Gallus gallus RBX1 (RING-type domain-containing protein)

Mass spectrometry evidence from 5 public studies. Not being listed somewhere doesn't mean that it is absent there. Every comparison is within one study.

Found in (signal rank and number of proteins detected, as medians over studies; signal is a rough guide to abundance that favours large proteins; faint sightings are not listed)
- brain; rank 840 of 6300 (1 study)
- skeletal muscle; rank 580 of 1000 (1 study)
- liver; rank 780 of 1200 (1 study)
- DT40 cells; rank 3200 of 5100 (2 studies, 2300 to 4200)

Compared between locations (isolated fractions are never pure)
- Gallus gallus embryo cells | migrasomes (collagen) vs cell body | 1.5x lower (n=3)
- Gallus gallus embryo cells | migrasomes (trypsin) vs cell body | 1.7x lower (n=2)